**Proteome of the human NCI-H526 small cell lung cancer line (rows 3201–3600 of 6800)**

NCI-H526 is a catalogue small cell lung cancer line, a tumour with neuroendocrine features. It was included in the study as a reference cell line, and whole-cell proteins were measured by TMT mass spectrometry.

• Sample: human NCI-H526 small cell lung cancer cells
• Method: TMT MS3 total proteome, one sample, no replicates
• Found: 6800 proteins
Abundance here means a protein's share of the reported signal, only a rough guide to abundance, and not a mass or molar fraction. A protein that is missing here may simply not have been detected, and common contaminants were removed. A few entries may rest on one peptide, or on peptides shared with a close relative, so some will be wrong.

Gene	Description	Amount (ppm)
ZBTB14	Zinc finger and BTB domain-containing protein 14	78
EED	Polycomb protein EED	78
SYNRG	Synergin gamma	78
WFS1	Wolframin	78
CDKL5	Cyclin-dependent kinase-like 5	78
PRKRIP1	PRKR-interacting protein 1	78
CDC23	Cell division cycle protein 23 homolog	78
KIAA1143	Uncharacterized protein KIAA1143	78
ATPAF2	ATP synthase mitochondrial F1 complex assembly factor 2	78
GNAZ	Guanine nucleotide-binding protein G(z) subunit alpha	78
SLC30A9	Proton-coupled zinc antiporter SLC30A9, mitochondrial	78
RSU1	Ras suppressor protein 1	78
GCDH	Glutaryl-CoA dehydrogenase, mitochondrial	78
RRAS2	Ras-related protein R-Ras2	78
SAP30	Histone deacetylase complex subunit SAP30	78
WDR33	pre-mRNA 3' end processing protein WDR33	78
ISCA1	Iron-sulfur cluster assembly 1 homolog, mitochondrial	78
BRD3	Bromodomain-containing protein 3	78
IPO11	Importin-11	78
KAT7	Histone acetyltransferase KAT7	78
DNAJA4	DnaJ homolog subfamily A member 4	78
MRPS10	Small ribosomal subunit protein uS10m	78
NUDT1	Oxidized purine nucleoside triphosphate hydrolase	78
CTH	Cystathionine gamma-lyase	77
RAB6B	Ras-related protein Rab-6B	77
DDX51	ATP-dependent RNA helicase DDX51	77
UBN2	Ubinuclein-2	77
TMEM192	Transmembrane protein 192	77
N4BP1	NEDD4-binding protein 1	77
MAGT1	Dolichyl-diphosphooligosaccharide--protein glycosyltransferase subunit MAGT1	77
VPS28	Vacuolar protein sorting-associated protein 28 homolog	77
ZNF207	BUB3-interacting and GLEBS motif-containing protein ZNF207	77
AGO2	Protein argonaute-2	77
ASDURF	ASNSD1 upstream open reading frame protein	77
YEATS4	YEATS domain-containing protein 4	77
NDC80	Kinetochore protein NDC80 homolog	77
MRPL57	Large ribosomal subunit protein mL63	77
UBLCP1	Ubiquitin-like domain-containing CTD phosphatase 1	77
ECI2	Enoyl-CoA delta isomerase 2	77
ADAM17	Disintegrin and metalloproteinase domain-containing protein 17	77
TP53RK	EKC/KEOPS complex subunit TP53RK	77
ARMCX3	Armadillo repeat-containing X-linked protein 3	77
NAV2	Neuron navigator 2	77
STX8	Syntaxin-8	76
VASP	Vasodilator-stimulated phosphoprotein	76
CHUK	Inhibitor of nuclear factor kappa-B kinase subunit alpha	76
CNOT9	CCR4-NOT transcription complex subunit 9	76
DUS3L	tRNA-dihydrouridine(47) synthase [NAD(P)(+)]-like	76
TM9SF2	Transmembrane 9 superfamily member 2	76
TBC1D10B	TBC1 domain family member 10B	76
WIPI2	WD repeat domain phosphoinositide-interacting protein 2	76
YBX2	Y-box-binding protein 2	76
SH3BP1	SH3 domain-binding protein 1	76
NOL8	Nucleolar protein 8	76
NDUFA13	NADH dehydrogenase [ubiquinone] 1 alpha subcomplex subunit 13	76
AKAP17A	A-kinase anchor protein 17A	76
NPC1	NPC intracellular cholesterol transporter 1	76
CLCC1	Chloride channel CLIC-like protein 1	76
AAMP	Angio-associated migratory cell protein	76
PIK3R4	Phosphoinositide 3-kinase regulatory subunit 4	76
METTL16	RNA N(6)-adenosine-methyltransferase METTL16	76
CERT1	Ceramide transfer protein	76
TMEM263	Transmembrane protein 263	76
ACAD10	Acyl-CoA dehydrogenase family member 10	76
TIMM13	Mitochondrial import inner membrane translocase subunit Tim13	76
SAR1A	Small COPII coat GTPase SAR1A	76
CERS2	Ceramide synthase 2	76
ITGA3	Integrin alpha-3	75
VEZF1	Vascular endothelial zinc finger 1	75
MPP1	55 kDa erythrocyte membrane protein	75
ZFAND6	AN1-type zinc finger protein 6	75
INCENP	Inner centromere protein	75
DNAJA3	DnaJ homolog subfamily A member 3, mitochondrial	75
YJU2	Splicing factor YJU2	75
CCDC91	Coiled-coil domain-containing protein 91	75
ZDHHC13	Palmitoyltransferase ZDHHC13	75
NUDT16L1	Tudor-interacting repair regulator protein	75
URB2	Unhealthy ribosome biogenesis protein 2 homolog	75
MGST3	Glutathione S-transferase 3, mitochondrial	75
NDUFAF7	Protein arginine methyltransferase NDUFAF7, mitochondrial	75
IRF2BP2	Interferon regulatory factor 2-binding protein 2	75
C4A	Complement C4-A	75
UBE2G1	Ubiquitin-conjugating enzyme E2 G1	75
MRPS25	Small ribosomal subunit protein mS25	75
RUSF1	RUS family member 1	75
YTHDC2	3'-5' RNA helicase YTHDC2	75
TARBP2	RISC-loading complex subunit TARBP2	75
BAIAP2	BAR/IMD domain-containing adapter protein 2	75
ATL2	Atlastin-2	75
MRPL43	Large ribosomal subunit protein mL43	75
DHFR	Dihydrofolate reductase	75
ZNF845	Zinc finger protein 845	75
TBK1	Serine/threonine-protein kinase TBK1	74
PELO	Protein pelota homolog	74
MAPKAPK2	MAP kinase-activated protein kinase 2	74
SRSF2	Serine/arginine-rich splicing factor 2	74
RAB5IF	GEL complex subunit OPTI	74
CRK	Adapter molecule crk	74
POLE2	DNA polymerase epsilon subunit 2	74
ARMC6	Armadillo repeat-containing protein 6	74
TASP1	Threonine aspartase 1	74
TTC27	Tetratricopeptide repeat protein 27	74
DAD1	Dolichyl-diphosphooligosaccharide--protein glycosyltransferase subunit DAD1	74
MTIF2	Translation initiation factor IF-2, mitochondrial	74
NCAPG2	Condensin-2 complex subunit G2	74
FAM111B	Serine protease FAM111B	74
RPUSD2	Pseudouridylate synthase RPUSD2	74
NAF1	H/ACA ribonucleoprotein complex non-core subunit NAF1	74
DHX8	ATP-dependent RNA helicase DHX8	74
PDPK1	3-phosphoinositide-dependent protein kinase 1	74
DHX38	Pre-mRNA-splicing factor ATP-dependent RNA helicase PRP16	74
STEEP1	STING ER exit protein	74
UBE3C	Ubiquitin-protein ligase E3C	74
MRPL19	Large ribosomal subunit protein bL19m	74
SARDH	Sarcosine dehydrogenase, mitochondrial	74
RSRC2	Arginine/serine-rich coiled-coil protein 2	74
NOP9	Nucleolar protein 9	74
SLC16A3	Monocarboxylate transporter 4	74
MAZ	Myc-associated zinc finger protein	73
SRGAP2	SLIT-ROBO Rho GTPase-activating protein 2	73
M6PR	Cation-dependent mannose-6-phosphate receptor	73
PIGK	GPI-anchor transamidase	73
ACP2	Lysosomal acid phosphatase	73
STEAP3	Metalloreductase STEAP3	73
MAIP1	m-AAA protease-interacting protein 1, mitochondrial	73
TLE4	Transducin-like enhancer protein 4	73
EPHB3	Ephrin type-B receptor 3	73
MINK1	Misshapen-like kinase 1	73
NR2C2	Nuclear receptor subfamily 2 group C member 2	73
AATF	Protein AATF	73
SNRPE	Small nuclear ribonucleoprotein E	73
BAZ2B	Bromodomain adjacent to zinc finger domain protein 2B	73
BAZ2A	Bromodomain adjacent to zinc finger domain protein 2A	73
ZNF574	Zinc finger protein 574	73
FAM98A	Protein FAM98A	73
ULK3	Serine/threonine-protein kinase ULK3	73
CEP44	Centrosomal protein of 44 kDa	73
HCFC2	Host cell factor 2	73
FNTA	Protein farnesyltransferase/geranylgeranyltransferase type-1 subunit alpha	73
RAB28	Ras-related protein Rab-28	73
GOLGA4	Golgin subfamily A member 4	73
EPDR1	Mammalian ependymin-related protein 1	73
TAP1	Antigen peptide transporter 1	73
MED10	Mediator of RNA polymerase II transcription subunit 10	72
WNK2	Serine/threonine-protein kinase WNK2	72
TCF12	Transcription factor 12	72
NOL10	Nucleolar protein 10	72
L3MBTL2	Lethal(3)malignant brain tumor-like protein 2	72
BIN1	Myc box-dependent-interacting protein 1	72
DPH6	Diphthine--ammonia ligase	72
AKR7A2	Aflatoxin B1 aldehyde reductase member 2	72
TAF10	Transcription initiation factor TFIID subunit 10	72
AURKB	Aurora kinase B	72
RIC8A	Chaperone Ric-8A	72
MIF	Macrophage migration inhibitory factor	72
NDUFB9	NADH dehydrogenase [ubiquinone] 1 beta subcomplex subunit 9	72
BCL2L13	Bcl-2-like protein 13	72
WDR46	WD repeat-containing protein 46	72
RABGEF1	Rab5 GDP/GTP exchange factor	72
YME1L1	ATP-dependent zinc metalloprotease YME1L1	72
TBC1D5	TBC1 domain family member 5	72
METTL15	12S rRNA N(4)-cytidine methyltransferase METTL15	72
GPX3	Glutathione peroxidase 3	72
NSA2	Ribosome biogenesis protein NSA2 homolog	72
OSTC	Oligosaccharyltransferase complex subunit OSTC	72
CRELD2	Protein disulfide isomerase CRELD2	72
RCL1	RNA 3'-terminal phosphate cyclase-like protein	72
ADO	2-aminoethanethiol dioxygenase	72
SLC44A1	Choline transporter-like protein 1	72
MLXIP	MLX-interacting protein	72
MBD4	Methyl-CpG-binding domain protein 4	72
OTUD6B	Deubiquitinase OTUD6B	72
VEZT	Vezatin	72
ATP5ME	ATP synthase F(0) complex subunit e, mitochondrial	72
SIRT2	NAD-dependent protein deacetylase sirtuin-2	72
PPP1CA	Serine/threonine-protein phosphatase PP1-alpha catalytic subunit	71
RBM5	RNA-binding protein 5	71
MTHFS	5-formyltetrahydrofolate cyclo-ligase	71
RPS15	Small ribosomal subunit protein uS19	71
USP1	Ubiquitin carboxyl-terminal hydrolase 1	71
ZCCHC3	Zinc finger CCHC domain-containing protein 3	71
NIPSNAP3A	Protein NipSnap homolog 3A	71
TRIM56	E3 ubiquitin-protein ligase TRIM56	71
DHX33	ATP-dependent RNA helicase DHX33	71
TUT4	Terminal uridylyltransferase 4	71
MAP7D3	MAP7 domain-containing protein 3	71
UFSP2	Ufm1-specific protease 2	71
FNBP4	Formin-binding protein 4	71
ABHD12	Lysophosphatidylserine lipase ABHD12	71
PUM2	Pumilio homolog 2	71
LRWD1	Leucine-rich repeat and WD repeat-containing protein 1	71
EMC3	ER membrane protein complex subunit 3	71
DDB2	DNA damage-binding protein 2	71
MAPK14	Mitogen-activated protein kinase 14	71
ATP1B3	Sodium/potassium-transporting ATPase subunit beta-3	71
TNPO2	Transportin-2	71
AP4E1	AP-4 complex subunit epsilon-1	70
FTO	Alpha-ketoglutarate-dependent dioxygenase FTO	70
KDM2B	Lysine-specific demethylase 2B	70
FANCD2	Fanconi anemia group D2 protein	70
PPFIA1	Liprin-alpha-1	70
FAM221A	Protein FAM221A	70
SNAP29	Synaptosomal-associated protein 29	70
PPP3CB	Serine/threonine-protein phosphatase 2B catalytic subunit beta isoform	70
MAD2L2	Mitotic spindle assembly checkpoint protein MAD2B	70
COQ6	Ubiquinone biosynthesis monooxygenase COQ6, mitochondrial	70
ISG15	Ubiquitin-like protein ISG15	70
GLRX	Glutaredoxin-1	70
NME7	Nucleoside diphosphate kinase homolog 7	70
MCAT	Malonyl-CoA-acyl carrier protein transacylase, mitochondrial	70
CHAF1B	Chromatin assembly factor 1 subunit B	70
LAMA5	Laminin subunit alpha-5	70
OSBPL6	Oxysterol-binding protein-related protein 6	70
TMEM181	Transmembrane protein 181	70
TERF2	Telomeric repeat-binding factor 2	70
SIGIRR	Single Ig IL-1-related receptor	70
ZNF622	Cytoplasmic 60S subunit biogenesis factor ZNF622	70
WDCP	WD repeat and coiled-coil-containing protein	70
PPP3R1	Calcineurin subunit B type 1	69
NSD3	Histone-lysine N-methyltransferase NSD3	69
FARP1	FERM, ARHGEF and pleckstrin domain-containing protein 1	69
VARS2	Valine--tRNA ligase, mitochondrial	69
KBTBD11	Kelch repeat and BTB domain-containing protein 11	69
ARNT	Aryl hydrocarbon receptor nuclear translocator	69
MGA	MAX gene-associated protein	69
RPE	Ribulose-phosphate 3-epimerase	69
GGA1	ADP-ribosylation factor-binding protein GGA1	69
GALK2	N-acetylgalactosamine kinase	69
GTF3C6	General transcription factor 3C polypeptide 6	69
APLP2	Amyloid beta precursor like protein 2	69
EPS15	Epidermal growth factor receptor substrate 15	69
MYO5B	Unconventional myosin-Vb	69
PTPN9	Tyrosine-protein phosphatase non-receptor type 9	69
MYO1G	Unconventional myosin-Ig	69
STAG1	Cohesin subunit SA-1	69
FN3K	Fructosamine-3-kinase	69
JADE3	Protein Jade-3	69
RDH14	Retinol dehydrogenase 14	69
ZGPAT	Zinc finger CCCH-type with G patch domain-containing protein	69
TK1	Thymidine kinase, cytosolic	69
MICALL1	MICAL-like protein 1	69
ARFGAP2	ADP-ribosylation factor GTPase-activating protein 2	69
DMAC2L	ATP synthase subunit s, mitochondrial	69
GMPR2	GMP reductase 2	69
PAXIP1	PAX-interacting protein 1	69
ZNF592	Zinc finger protein 592	68
HMG20A	High mobility group protein 20A	68
EBF1	Transcription factor COE1	68
CCNB2	G2/mitotic-specific cyclin-B2	68
COQ7	NADPH-dependent 3-demethoxyubiquinone 3-hydroxylase, mitochondrial	68
ELP3	Elongator complex protein 3	68
PHF23	PHD finger protein 23	68
CCDC22	Coiled-coil domain-containing protein 22	68
C11orf68	UPF0696 protein C11orf68	68
GGPS1	Geranylgeranyl pyrophosphate synthase	68
PPIL2	RING-type E3 ubiquitin-protein ligase PPIL2	68
MCM3AP	Germinal-center associated nuclear protein	68
GPATCH4	G patch domain-containing protein 4	68
TFAP4	Transcription factor AP-4	68
AGO3	Protein argonaute-3	68
METTL26	Methyltransferase-like 26	68
CRELD1	Protein disulfide isomerase CRELD1	68
FAM168A	Protein FAM168A	68
STX6	Syntaxin-6	68
LAMTOR3	Ragulator complex protein LAMTOR3	68
TYW1	S-adenosyl-L-methionine-dependent tRNA 4-demethylwyosine synthase TYW1	68
CHD8	Chromodomain-helicase-DNA-binding protein 8	68
ACP6	Lysophosphatidic acid phosphatase type 6	68
AKAP8L	A-kinase anchor protein 8-like	68
CRAT	Carnitine O-acetyltransferase	68
ZNF346	Zinc finger protein 346	68
S100A6	Protein S100-A6	68
DAP	Death-associated protein 1	68
ACTR8	Actin-related protein 8	68
TEAD1	Transcriptional enhancer factor TEF-1	67
NSUN4	5-cytosine rRNA methyltransferase NSUN4	67
SHROOM2	Protein Shroom2	67
ATL1	Atlastin-1	67
PTPRJ	Receptor-type tyrosine-protein phosphatase eta	67
TGFBRAP1	Transforming growth factor-beta receptor-associated protein 1	67
PPFIBP1	Liprin-beta-1	67
SFXN1	Sideroflexin-1	67
MRPL53	Large ribosomal subunit protein mL53	67
MRPL28	Large ribosomal subunit protein bL28m	67
TOR3A	Torsin-3A	67
F11R	Junctional adhesion molecule A	67
GATC	Glutamyl-tRNA(Gln) amidotransferase subunit C, mitochondrial	67
AFF4	AF4/FMR2 family member 4	67
PMM2	Phosphomannomutase 2	67
QTRT1	Queuine tRNA-ribosyltransferase catalytic subunit 1	67
CIAPIN1	Anamorsin	67
CBL	E3 ubiquitin-protein ligase CBL	67
POLDIP2	Polymerase delta-interacting protein 2	67
PRKAB2	5'-AMP-activated protein kinase subunit beta-2	67
MTARC2	Mitochondrial amidoxime reducing component 2	67
PRC1	Protein regulator of cytokinesis 1	67
POLR3C	DNA-directed RNA polymerase III subunit RPC3	67
PI4KA	Phosphatidylinositol 4-kinase alpha	67
SYNJ1	Synaptojanin-1	66
HIRIP3	HIRA-interacting protein 3	66
SZRD1	SUZ RNA-binding domain-containing	66
UGT8	2-hydroxyacylsphingosine 1-beta-galactosyltransferase	66
SIX5	Homeobox protein SIX5	66
DVL2	Segment polarity protein dishevelled homolog DVL-2	66
JAK1	Tyrosine-protein kinase JAK1	66
FBLN1	Fibulin-1	66
SDAD1	Protein SDA1 homolog	66
ALKBH2	DNA oxidative demethylase ALKBH2	66
KDM1B	Lysine-specific histone demethylase 2	66
IMP4	U3 small nucleolar ribonucleoprotein protein IMP4	66
ERLIN2	Erlin-2	66
RBSN	Rabenosyn-5	66
BLOC1S3	Biogenesis of lysosome-related organelles complex 1 subunit 3	66
ARID1B	AT-rich interactive domain-containing protein 1B	66
MADD	MAP kinase-activating death domain protein	66
DHPS	Deoxyhypusine synthase	66
RALBP1	RalA-binding protein 1	66
ESS2	Splicing factor ESS-2 homolog	66
SEC11C	Signal peptidase complex catalytic subunit SEC11C	66
MRPL46	Large ribosomal subunit protein mL46	66
RRAGB	Ras-related GTP-binding protein B	65
DCAKD	Dephospho-CoA kinase domain-containing protein	65
NKIRAS2	NF-kappa-B inhibitor-interacting Ras-like protein 2	65
CD81	CD81 antigen	65
EPB41L5	Band 4.1-like protein 5	65
UBAC1	Ubiquitin-associated domain-containing protein 1	65
GALE	UDP-glucose 4-epimerase	65
SDR39U1	Epimerase family protein SDR39U1	65
MARK2	Serine/threonine-protein kinase MARK2	65
TADA3	Transcriptional adapter 3	65
PRPS2	Ribose-phosphate pyrophosphokinase 2	65
EHD4	EH domain-containing protein 4	65
ARFRP1	ADP-ribosylation factor-related protein 1	65
GNG4	Guanine nucleotide-binding protein G(I)/G(S)/G(O) subunit gamma-4	65
GIT2	ARF GTPase-activating protein GIT2	65
OXSM	3-oxoacyl-[acyl-carrier-protein] synthase, mitochondrial	65
LHPP	Phospholysine phosphohistidine inorganic pyrophosphate phosphatase	65
EMD	Emerin	65
METTL1	tRNA (guanine-N(7)-)-methyltransferase	65
DMAC2	Distal membrane-arm assembly complex protein 2	65
ELF2	ETS-related transcription factor Elf-2	65
AFG2B	ATPase family gene 2 protein homolog B	65
TMEM9B	Transmembrane protein 9B	65
GYG1	Glycogenin-1	65
VPS11	Vacuolar protein sorting-associated protein 11 homolog	65
SS18	Protein SSXT	65
RAD1	Cell cycle checkpoint protein RAD1	65
CC2D1B	Coiled-coil and C2 domain-containing protein 1B	65
CREBBP	CREB-binding protein	64
PLCH1	1-phosphatidylinositol 4,5-bisphosphate phosphodiesterase eta-1	64
ODF2	Outer dense fiber protein 2	64
ADPRS	ADP-ribosylhydrolase ARH3	64
PTGR2	Prostaglandin reductase 2	64
GNPDA2	Glucosamine-6-phosphate deaminase 2	64
PPP2R5E	Serine/threonine-protein phosphatase 2A 56 kDa regulatory subunit epsilon isoform	64
BIRC2	Baculoviral IAP repeat-containing protein 2	64
ABL2	Tyrosine-protein kinase ABL2	64
RLF	Zinc finger protein Rlf	64
TRMT1	tRNA (guanine(26)-N(2))-dimethyltransferase	64
NHERF2	Na(+)/H(+) exchange regulatory cofactor NHE-RF2	64
CNPY2	Protein canopy homolog 2	64
TBCK	TBC domain-containing protein kinase-like protein	64
DCTN6	Dynactin subunit 6	64
COA6	Cytochrome c oxidase assembly factor 6 homolog	64
DSN1	Kinetochore-associated protein DSN1 homolog	64
C8orf82	UPF0598 protein C8orf82	64
EMC1	ER membrane protein complex subunit 1	64
BCL10	B-cell lymphoma/leukemia 10	64
OSBPL11	Oxysterol-binding protein-related protein 11	64
THAP11	THAP domain-containing protein 11	64
RPS27	Small ribosomal subunit protein eS27	64
GINS1	DNA replication complex GINS protein PSF1	63
NKTR	NK-tumor recognition protein	63
DDX55	ATP-dependent RNA helicase DDX55	63
NQO2	Ribosyldihydronicotinamide dehydrogenase [quinone]	63
SAR1B	Small COPII coat GTPase SAR1B	63
MPZL1	Myelin protein zero-like protein 1	63
SETDB1	Histone-lysine N-methyltransferase SETDB1	63
AFTPH	Aftiphilin	63
PIH1D1	PIH1 domain-containing protein 1	63
PPP1R9A	Neurabin-1	63
CREB5	Cyclic AMP-responsive element-binding protein 5	63
SEPHS2	Selenide, water dikinase 2	63
OSBPL10	Oxysterol-binding protein-related protein 10	63
SELENOF	Selenoprotein F	63
CCZ1B	Vacuolar fusion protein CCZ1 homolog B	63
GSK3B	Glycogen synthase kinase-3 beta	63
SSR4	Translocon-associated protein subunit delta	63
MICOS10	MICOS complex subunit MIC10	63
GLMN	Glomulin	63
ACSF3	Malonate--CoA ligase ACSF3, mitochondrial	63
ZNF460	Zinc finger protein 460	63
ALG1	Chitobiosyldiphosphodolichol beta-mannosyltransferase	63
GPT2	Alanine aminotransferase 2	63
LARP4B	La-related protein 4B	63
PTDSS1	Phosphatidylserine synthase 1	63
PRTFDC1	Phosphoribosyltransferase domain-containing protein 1	63
RNF14	E3 ubiquitin-protein ligase RNF14	63
AP1S1	AP-1 complex subunit sigma-1A	62
DCAF11	DDB1- and CUL4-associated factor 11	62